== 2,3-Dihydroxy-3-methylvaleric acid ==

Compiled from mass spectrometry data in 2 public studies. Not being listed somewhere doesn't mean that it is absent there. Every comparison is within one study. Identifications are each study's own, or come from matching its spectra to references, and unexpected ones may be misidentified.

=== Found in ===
• cultured cells (Bacillus subtilis) [1 study]
• cecum (Mus musculus with Escherichia coli) [1 study]
• cecum (Mus musculus) [1 study]

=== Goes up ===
• yqgC sodA mutant vs wild type, both with 0.15 mM MnCl2, in Bacillus subtilis yqgC sodA double mutant cells grown in LB vs Bacillus subtilis CU1065 cells grown in LB: 1.8-fold (n=3)
• 0.15 mM MnCl2 for 60 min vs untreated, yqgC sodA deletion, in Bacillus subtilis CU1065 cells grown in LB: 1.6-fold (n=3)